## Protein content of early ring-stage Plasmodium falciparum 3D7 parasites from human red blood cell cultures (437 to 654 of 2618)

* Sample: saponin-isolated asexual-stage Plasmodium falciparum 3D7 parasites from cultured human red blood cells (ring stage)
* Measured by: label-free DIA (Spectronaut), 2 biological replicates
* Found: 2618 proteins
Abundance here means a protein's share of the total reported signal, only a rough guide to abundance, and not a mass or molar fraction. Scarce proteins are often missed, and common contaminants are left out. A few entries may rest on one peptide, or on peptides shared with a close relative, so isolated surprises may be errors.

437. Heat shock protein HSP 90-alpha (HSP90AA1) from Homo sapiens	0.028%
438. cysteine proteinase falcipain 3 (PF3D7_1115400) from Plasmodium falciparum	0.028%
439. SNARE protein, putative (PF3D7_1303200) from Plasmodium falciparum	0.028%
440. 60S ribosomal protein L14, putative (PF3D7_1431700) from Plasmodium falciparum	0.028%
441. coatomer subunit gamma, putative (PF3D7_1145100) from Plasmodium falciparum	0.028%
442. heat shock protein 90, putative (PF3D7_1118200) from Plasmodium falciparum	0.028%
443. eukaryotic translation initiation factor 3 subunit G, putative (PF3D7_0815600) from Plasmodium falciparum	0.027%
444. COP9 signalosome complex subunit 3 (COPS3) from Homo sapiens	0.027%
445. 26S protease regulatory subunit 6B, putative (PF3D7_0413600) from Plasmodium falciparum	0.027%
446. 60S ribosomal protein L13-2, putative (PF3D7_0814000) from Plasmodium falciparum	0.027%
447. clustered-asparagine-rich protein (PF3D7_1236100) from Plasmodium falciparum	0.027%
448. ubiquitin-like protein, putative (PF3D7_0922100) from Plasmodium falciparum	0.027%
449. RNA-binding protein, putative (PF3D7_0605100) from Plasmodium falciparum	0.027%
450. GTP-binding protein, putative (PF3D7_1462300) from Plasmodium falciparum	0.027%
451. nuclear transport factor 2, putative (PF3D7_1412300) from Plasmodium falciparum	0.027%
452. ATP-dependent RNA helicase DBP1, putative (PF3D7_0810600) from Plasmodium falciparum	0.027%
453. 60 kDa chaperonin (PF3D7_1232100) from Plasmodium falciparum	0.027%
454. Ubiquitin carboxyl-terminal hydrolase 5 (USP5) from Homo sapiens	0.026%
455. 26S proteasome regulatory subunit RPN3, putative (PF3D7_1338100) from Plasmodium falciparum	0.026%
456. glutamine synthetase, putative (PF3D7_0922600) from Plasmodium falciparum	0.026%
457. V-type proton ATPase subunit a, putative (PF3D7_0806800) from Plasmodium falciparum	0.026%
458. conserved Plasmodium protein, unknown function (PF3D7_0305500) from Plasmodium falciparum	0.026%
459. nucleoside diphosphate kinase (PF3D7_1366500) from Plasmodium falciparum	0.026%
460. eukaryotic translation initiation factor 3 subunit E, putative (PF3D7_0528200) from Plasmodium falciparum	0.026%
461. protein SIS1 (PF3D7_0213100) from Plasmodium falciparum	0.026%
462. aspartate carbamoyltransferase (PF3D7_1344800) from Plasmodium falciparum	0.026%
463. casein kinase II beta chain (PF3D7_1342400) from Plasmodium falciparum	0.026%
464. Leukocyte elastase inhibitor (SERPINB1) from Homo sapiens	0.026%
465. aspartate transaminase (PF3D7_0204500) from Plasmodium falciparum	0.026%
466. exportin-7, putative (PF3D7_0910100) from Plasmodium falciparum	0.026%
467. Hsp70/Hsp90 organizing protein (PF3D7_1434300) from Plasmodium falciparum	0.025%
468. Importin-5 (IPO5) from Homo sapiens	0.025%
469. ubiquitin-activating enzyme E1 (PF3D7_1225800) from Plasmodium falciparum	0.025%
470. UMP-CMP kinase (CMPK1) from Homo sapiens	0.025%
471. malate:quinone oxidoreductase (PF3D7_0616800) from Plasmodium falciparum	0.025%
472. eukaryotic translation initiation factor 3 subunit F, putative (PF3D7_0918300) from Plasmodium falciparum	0.025%
473. ubiquitin-conjugating enzyme E2, putative (PF3D7_1356300) from Plasmodium falciparum	0.025%
474. rRNA 2'-O-methyltransferase fibrillarin, putative (PF3D7_1407100) from Plasmodium falciparum	0.025%
475. protein tyrosine phosphatase (PF3D7_1113100) from Plasmodium falciparum	0.025%
476. glutathione peroxidase-like thioredoxin peroxidase (PF3D7_1212000) from Plasmodium falciparum	0.025%
477. merozoite surface protein 7 (PF3D7_1335100) from Plasmodium falciparum	0.025%
478. 40S ribosomal protein S5, putative (PF3D7_0721600) from Plasmodium falciparum	0.025%
479. protein tyrosine phosphatase-like protein, putative (PF3D7_1331600) from Plasmodium falciparum	0.025%
480. hydroxymethyldihydropterin pyrophosphokinase-dihydropteroate synthase (PF3D7_0810800) from Plasmodium falciparum	0.025%
481. serine/threonine protein phosphatase UIS2, putative (PF3D7_1464600) from Plasmodium falciparum	0.024%
482. ubiquitin-related modifier 1, putative (PF3D7_1138100) from Plasmodium falciparum	0.024%
483. conserved protein, unknown function (PF3D7_0617200) from Plasmodium falciparum	0.024%
484. 26S proteasome regulatory subunit 8 (PSMC5) from Homo sapiens	0.024%
485. chloroquine resistance transporter (PF3D7_0709000) from Plasmodium falciparum	0.024%
486. T-complex protein 1 subunit theta (PF3D7_0214000) from Plasmodium falciparum	0.024%
487. 40S ribosomal protein S29, putative (PF3D7_0705700) from Plasmodium falciparum	0.024%
488. parasite-infected erythrocyte surface protein (PF3D7_0501200) from Plasmodium falciparum	0.024%
489. exported protein 1 (PF3D7_1121600) from Plasmodium falciparum	0.024%
490. Plasmodium exported protein (PHISTa), unknown function (PF3D7_0402000) from Plasmodium falciparum	0.024%
491. ubiquitin-conjugating enzyme E2 N, putative (PF3D7_0527100) from Plasmodium falciparum	0.024%
492. 40S ribosomal protein S24 (PF3D7_0519400) from Plasmodium falciparum	0.024%
493. SNARE associated Golgi protein, putative (PF3D7_1365700) from Plasmodium falciparum	0.023%
494. cytoadherence linked asexual protein 3.1 (PF3D7_0302500) from Plasmodium falciparum	0.023%
495. prefoldin subunit 5, putative (PF3D7_1128100) from Plasmodium falciparum	0.023%
496. conserved Plasmodium protein, unknown function (PF3D7_0725400) from Plasmodium falciparum	0.023%
497. cysteine proteinase falcipain 2a (PF3D7_1115700) from Plasmodium falciparum	0.023%
498. acyl carrier protein (PF3D7_0208500) from Plasmodium falciparum	0.023%
499. T-complex protein 1 subunit delta (CCT4) from Homo sapiens	0.023%
500. Kell blood group glycoprotein (KEL) from Homo sapiens	0.023%
501. Aldehyde dehydrogenase family 16 member A1 (ALDH16A1) from Homo sapiens	0.023%
502. Actin, aortic smooth muscle (ACTA2/ACTG2) from Homo sapiens	0.023%
503. heat shock protein 60 (PF3D7_1015600) from Plasmodium falciparum	0.023%
504. merozoite surface protein 9 (PF3D7_1228600) from Plasmodium falciparum	0.023%
505. Glycophorin-C (GYPC) from Homo sapiens	0.023%
506. importin alpha re-exporter, putative (PF3D7_0932800) from Plasmodium falciparum	0.023%
507. carbamoyl phosphate synthetase (PF3D7_1308200) from Plasmodium falciparum	0.023%
508. Clathrin heavy chain 1 (CLTC) from Homo sapiens	0.023%
509. conserved Plasmodium protein, unknown function (PF3D7_1237900) from Plasmodium falciparum	0.023%
510. non-SERCA-type Ca2+ -transporting P-ATPase (PF3D7_1211900) from Plasmodium falciparum	0.023%
511. DnaJ protein, putative, pseudogene (PF3D7_1039100) from Plasmodium falciparum	0.023%
512. Bifunctional purine biosynthesis protein ATIC (ATIC) from Homo sapiens	0.023%
513. early transcribed membrane protein 14.1 (PF3D7_1401400) from Plasmodium falciparum	0.023%
514. 26S proteasome regulatory subunit 10B (PSMC6) from Homo sapiens	0.022%
515. T-complex protein 1 subunit epsilon (CCT5) from Homo sapiens	0.022%
516. 26S proteasome regulatory subunit RPN2, putative (PF3D7_1466300) from Plasmodium falciparum	0.022%
517. Eukaryotic initiation factor 4A-I (EIF4A1) from Homo sapiens	0.022%
518. suppressor of kinetochore protein 1, putative (PF3D7_1367000) from Plasmodium falciparum	0.022%
519. RNA-binding protein, putative (PF3D7_0929200) from Plasmodium falciparum	0.022%
520. Protein AHNAK2 (AHNAK2) from Homo sapiens	0.022%
521. MSP7-like protein (PF3D7_1334500) from Plasmodium falciparum	0.022%
522. voltage-dependent anion-selective channel protein, putative (PF3D7_1432100) from Plasmodium falciparum	0.022%
523. autophagy-related protein 18 (PF3D7_1012900) from Plasmodium falciparum	0.022%
524. protein transport protein SEC61 subunit alpha (PF3D7_1346100) from Plasmodium falciparum	0.022%
525. proteasome subunit alpha type-4, putative (PF3D7_1353800) from Plasmodium falciparum	0.022%
526. conserved protein, unknown function (PF3D7_1120000) from Plasmodium falciparum	0.022%
527. protein transport protein Sec24A (PF3D7_1361100) from Plasmodium falciparum	0.022%
528. U2 small nuclear ribonucleoprotein A', putative (PF3D7_1369700) from Plasmodium falciparum	0.022%
529. 26S proteasome regulatory subunit RPN7, putative (PF3D7_1129200) from Plasmodium falciparum	0.022%
530. glucose-6-phosphate dehydrogenase-6-phosphogluconolactonase (PF3D7_1453800) from Plasmodium falciparum	0.022%
531. vesicle-associated membrane protein, putative (PF3D7_1439800) from Plasmodium falciparum	0.022%
532. Putative heat shock 70 kDa protein 7 (HSPA7) from Homo sapiens	0.022%
533. erythrocyte binding antigen-181 (PF3D7_0102500) from Plasmodium falciparum	0.022%
534. membrane associated histidine-rich protein 1 (PF3D7_1370300) from Plasmodium falciparum	0.021%
535. Ras-related C3 botulinum toxin substrate 1 (RAC1) from Homo sapiens	0.021%
536. 26S protease regulatory subunit 7, putative (PF3D7_1311500) from Plasmodium falciparum	0.021%
537. activator of Hsp90 ATPase (PF3D7_0306200) from Plasmodium falciparum	0.021%
538. acyl-CoA synthetase (PF3D7_0731600) from Plasmodium falciparum	0.021%
539. calcium-transporting ATPase (PF3D7_0106300) from Plasmodium falciparum	0.021%
540. mature parasite-infected erythrocyte surface antigen (PF3D7_0500800) from Plasmodium falciparum	0.021%
541. early transcribed membrane protein 2 (PF3D7_0202500) from Plasmodium falciparum	0.021%
542. M18 aspartyl aminopeptidase (PF3D7_0932300) from Plasmodium falciparum	0.021%
543. rhoptry-associated membrane antigen (PF3D7_0707300) from Plasmodium falciparum	0.021%
544. 40S ribosomal protein S6 (PF3D7_1342000) from Plasmodium falciparum	0.021%
545. cytochrome b-c1 complex subunit 6, putative (PF3D7_1426900) from Plasmodium falciparum	0.021%
546. Ham1-like protein, putative (PF3D7_0720800) from Plasmodium falciparum	0.021%
547. arsenical pump-driving ATPase, putative (PF3D7_0415000) from Plasmodium falciparum	0.021%
548. Catalase (CAT) from Homo sapiens	0.021%
549. Annexin A7 (ANXA7) from Homo sapiens	0.021%
550. parasite-infected erythrocyte surface protein (PF3D7_0310400) from Plasmodium falciparum	0.02%
551. polyribonucleotide 5'-hydroxyl-kinase Clp1, putative (PF3D7_0821600) from Plasmodium falciparum	0.02%
552. tetratricopeptide repeat protein, putative (PF3D7_1205600) from Plasmodium falciparum	0.02%
553. Basal cell adhesion molecule (BCAM) from Homo sapiens	0.02%
554. 60S ribosomal protein L26, putative (PF3D7_0312800) from Plasmodium falciparum	0.02%
555. SNF2 helicase, putative (PF3D7_0624600) from Plasmodium falciparum	0.02%
556. protein CutA, putative (PF3D7_1249500) from Plasmodium falciparum	0.02%
557. ATP synthase subunit alpha, mitochondrial (PF3D7_0217100) from Plasmodium falciparum	0.02%
558. PUB domain-containing protein, putative (PF3D7_0931400) from Plasmodium falciparum	0.02%
559. Porphobilinogen deaminase (HMBS) from Homo sapiens	0.02%
560. conserved protein, unknown function (PF3D7_0914400) from Plasmodium falciparum	0.02%
561. aspartate--tRNA ligase (PF3D7_0102900) from Plasmodium falciparum	0.02%
562. eukaryotic translation initiation factor 2 subunit alpha (PF3D7_0728000) from Plasmodium falciparum	0.02%
563. valine--tRNA ligase, putative (PF3D7_1461900) from Plasmodium falciparum	0.02%
564. casein kinase 1 (PF3D7_1136500) from Plasmodium falciparum	0.02%
565. calcyclin binding protein, putative (PF3D7_1238100) from Plasmodium falciparum	0.02%
566. RING zinc finger protein, putative (PF3D7_0415800) from Plasmodium falciparum	0.02%
567. transformer-2 protein homolog beta, putative (PF3D7_1002400) from Plasmodium falciparum	0.02%
568. adenylosuccinate synthetase (PF3D7_1354500) from Plasmodium falciparum	0.02%
569. RNA-binding protein, putative (PF3D7_1310700) from Plasmodium falciparum	0.02%
570. vacuolar iron transporter (PF3D7_1223700) from Plasmodium falciparum	0.02%
571. alkaline phosphatase, putative (PF3D7_0912400) from Plasmodium falciparum	0.02%
572. conserved Plasmodium protein, unknown function (PF3D7_1444400) from Plasmodium falciparum	0.02%
573. T-complex protein 1 subunit epsilon (PF3D7_0320300) from Plasmodium falciparum	0.02%
574. eukaryotic translation initiation factor 2 subunit beta (PF3D7_1010600) from Plasmodium falciparum	0.02%
575. proteasome subunit alpha type-6, putative (PF3D7_0807500) from Plasmodium falciparum	0.02%
576. serine/arginine-rich splicing factor 12 (PF3D7_0503300) from Plasmodium falciparum	0.02%
577. conserved Plasmodium membrane protein, unknown function (PF3D7_0618000) from Plasmodium falciparum	0.019%
578. V-type proton ATPase subunit G, putative (PF3D7_1323200) from Plasmodium falciparum	0.019%
579. Ribonuclease inhibitor (RNH1) from Homo sapiens	0.019%
580. choline kinase (PF3D7_1401800) from Plasmodium falciparum	0.019%
581. Phosphatidylinositol 5-phosphate 4-kinase type-2 alpha (PIP4K2A) from Homo sapiens	0.019%
582. signal recognition particle subunit SRP68, putative (PF3D7_0621900) from Plasmodium falciparum	0.019%
583. cytosolic glyoxalase II (PF3D7_0406400) from Plasmodium falciparum	0.019%
584. long chain polyunsaturated fatty acid elongation enzyme, putative (PF3D7_0605900) from Plasmodium falciparum	0.019%
585. 26S proteasome regulatory subunit RPN1, putative (PF3D7_0205900) from Plasmodium falciparum	0.019%
586. glycogen synthase kinase 3 (PF3D7_0312400) from Plasmodium falciparum	0.019%
587. thioredoxin peroxidase 2 (PF3D7_1215000) from Plasmodium falciparum	0.019%
588. ATP-dependent RNA helicase DDX60, putative (PF3D7_0903400) from Plasmodium falciparum	0.019%
589. lipoamide acyltransferase component of branched-chain alpha-keto acid dehydrogenase complex (PF3D7_0303700) from Plasmodium falciparum	0.019%
590. leucine--tRNA ligase, putative (PF3D7_0622800) from Plasmodium falciparum	0.019%
591. nicotinamide/nicotinic acid mononucleotide adenylyltransferase (PF3D7_1327600) from Plasmodium falciparum	0.018%
592. sortilin (PF3D7_1451800) from Plasmodium falciparum	0.018%
593. Plasmodium exported protein (PHISTb), unknown function (PF3D7_0401800) from Plasmodium falciparum	0.018%
594. 4-hydroxy-3-methylbut-2-enyl diphosphate reductase (PF3D7_0104400) from Plasmodium falciparum	0.018%
595. pyrroline-5-carboxylate reductase, putative (PF3D7_1357900) from Plasmodium falciparum	0.018%
596. Ubiquitin-conjugating enzyme E2 N (UBE2N) from Homo sapiens	0.018%
597. Cg2 protein (PF3D7_0709300) from Plasmodium falciparum	0.018%
598. T-complex protein 1 subunit zeta (PF3D7_0608700) from Plasmodium falciparum	0.018%
599. casein kinase II beta chain (PF3D7_1103700) from Plasmodium falciparum	0.018%
600. replication factor C subunit 1, putative (PF3D7_0219600) from Plasmodium falciparum	0.018%
601. copper-transporting ATPase (PF3D7_0904900) from Plasmodium falciparum	0.018%
602. RNA-binding protein, putative (PF3D7_1110400) from Plasmodium falciparum	0.018%
603. 3-mercaptopyruvate sulfurtransferase (MPST) from Homo sapiens	0.018%
604. Plasmodium exported protein (PHISTb), unknown function (PF3D7_0402100) from Plasmodium falciparum	0.018%
605. glutathione S-transferase (PF3D7_1419300) from Plasmodium falciparum	0.018%
606. Glutathione peroxidase 1 (GPX1) from Homo sapiens	0.018%
607. protein kinase, putative (PF3D7_0321400) from Plasmodium falciparum	0.018%
608. dynamin-like protein (PF3D7_1037500) from Plasmodium falciparum	0.018%
609. Ras-related protein Rab-5B (RAB5B) from Homo sapiens	0.018%
610. 26S proteasome non-ATPase regulatory subunit 5 (PSMD5) from Homo sapiens	0.018%
611. chromatin remodeling protein (PF3D7_1104200) from Plasmodium falciparum	0.018%
612. 60S ribosomal protein L31 (PF3D7_0503800) from Plasmodium falciparum	0.017%
613. polyadenylate-binding protein-interacting protein 1, putative (PF3D7_1107300) from Plasmodium falciparum	0.017%
614. reticulocyte binding protein 2 homologue b (PF3D7_1335300) from Plasmodium falciparum	0.017%
615. transcription elongation factor SPT6, putative (PF3D7_1406200) from Plasmodium falciparum	0.017%
616. alanine--tRNA ligase (PF3D7_1367700) from Plasmodium falciparum	0.017%
617. Eukaryotic translation initiation factor 2 subunit 3 (EIF2S3) from Homo sapiens	0.017%
618. (E3-independent) E2 ubiquitin-conjugating enzyme (UBE2O) from Homo sapiens	0.017%
619. cation/H+ antiporter (PF3D7_0603500) from Plasmodium falciparum	0.017%
620. 26S proteasome non-ATPase regulatory subunit 1 (PSMD1) from Homo sapiens	0.017%
621. Ras-related protein Rab-11A (RAB11A/RAB11B) from Homo sapiens	0.017%
622. serine/threonine protein phosphatase 5 (PF3D7_1355500) from Plasmodium falciparum	0.017%
623. Exportin-1 (XPO1) from Homo sapiens	0.017%
624. ribonucleoside-diphosphate reductase large subunit, putative (PF3D7_1437200) from Plasmodium falciparum	0.017%
625. superoxide dismutase (PF3D7_0623500) from Plasmodium falciparum	0.017%
626. cytochrome b-c1 complex subunit 9, putative (PF3D7_0622600) from Plasmodium falciparum	0.017%
627. Serine/threonine-protein phosphatase 2A catalytic subunit alpha isoform (PPP2CA) from Homo sapiens	0.017%
628. 40S ribosomal protein S26 (PF3D7_0217800) from Plasmodium falciparum	0.017%
629. Erythroid membrane-associated protein (ERMAP) from Homo sapiens	0.017%
630. Alpha-soluble NSF attachment protein (NAPA) from Homo sapiens	0.017%
631. mitochondrial-processing peptidase subunit beta, putative (PF3D7_0933600) from Plasmodium falciparum	0.017%
632. ER lumen protein retaining receptor 1, putative, unspecified product (PF3D7_1330400) from Plasmodium falciparum	0.017%
633. regulator of chromosome condensation, putative (PF3D7_0711500) from Plasmodium falciparum	0.017%
634. Adenine phosphoribosyltransferase (APRT) from Homo sapiens	0.016%
635. conserved protein, unknown function (PF3D7_0911100) from Plasmodium falciparum	0.016%
636. Rab5 GDP/GTP exchange factor (RABGEF1) from Homo sapiens	0.016%
637. glutathione reductase (PF3D7_1419800) from Plasmodium falciparum	0.016%
638. thymidylate kinase (PF3D7_1251300) from Plasmodium falciparum	0.016%
639. FAD-dependent glycerol-3-phosphate dehydrogenase, putative (PF3D7_0306400) from Plasmodium falciparum	0.016%
640. 40S ribosomal protein S20e, putative (PF3D7_1003500) from Plasmodium falciparum	0.016%
641. erythrocyte binding antigen-175 (PF3D7_0731500) from Plasmodium falciparum	0.016%
642. V-type proton ATPase catalytic subunit A (ATP6V1A) from Homo sapiens	0.016%
643. cytochrome b-c1 complex subunit 7, putative (PF3D7_1012300) from Plasmodium falciparum	0.016%
644. Biliverdin reductase A (BLVRA) from Homo sapiens	0.016%
645. rhomboid protease ROM4 (PF3D7_0506900) from Plasmodium falciparum	0.016%
646. single-stranded DNA-binding protein (PF3D7_0508800) from Plasmodium falciparum	0.016%
647. deoxyribose-phosphate aldolase, putative (PF3D7_1021600) from Plasmodium falciparum	0.016%
648. Plasmodium exported protein, unknown function (PF3D7_0702500) from Plasmodium falciparum	0.016%
649. conserved protein, unknown function (PF3D7_1315300) from Plasmodium falciparum	0.016%
650. arginase (PF3D7_0906500) from Plasmodium falciparum	0.016%
651. 26S proteasome regulatory subunit RPN6 (PF3D7_1402300) from Plasmodium falciparum	0.016%
652. conserved Plasmodium protein, unknown function (PF3D7_0108300) from Plasmodium falciparum	0.016%
653. Ubiquitin-like modifier-activating enzyme 1 (UBA1) from Homo sapiens	0.016%
654. glycerol-3-phosphate 1-O-acyltransferase (PF3D7_1212500) from Plasmodium falciparum	0.016%